Title: Oryza sativa LOC_Os03g21460 hydroxyacylglutathione hydrolase

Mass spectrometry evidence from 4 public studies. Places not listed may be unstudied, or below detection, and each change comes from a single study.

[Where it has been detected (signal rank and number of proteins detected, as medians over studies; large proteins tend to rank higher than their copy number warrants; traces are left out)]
* leaf (Oryza sativa with Magnaporthe oryzae): no. 510 of 2300 (1 study)
* leaf: no. 950 of 4500 (2 studies, 550 to 1300)
* shoot: no. 1300 of 4300 (1 study)
* shoot (Oryza sativa with Rhizoctonia solani): no. 1400 of 4300 (1 study)
* anther: no. 920 of 1700 (1 study)